# PA3416 (Probable pyruvate dehydrogenase E1 component, beta chain), Pseudomonas aeruginosa [Q9HYI9]

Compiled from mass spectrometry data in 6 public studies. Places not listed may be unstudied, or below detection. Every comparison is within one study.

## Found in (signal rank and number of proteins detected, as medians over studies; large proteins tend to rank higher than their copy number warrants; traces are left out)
cultured cells [#1200 of 3300 (5 studies, 690 to 2400)]
cultured cells (Pseudomonas aeruginosa with Pseudomonas phage phiKZ) [#2300 of 3300 (1 study)]

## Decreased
Pseudomonas aeruginosa cultured in LB medium to early stationary phase; oxaborole-resistant mutant 10 vs wild type: 2.5x (n=4)
Pseudomonas aeruginosa cultured in LB medium to early stationary phase; oxaborole-resistant mutant 11 vs wild type: 1.7x (n=4)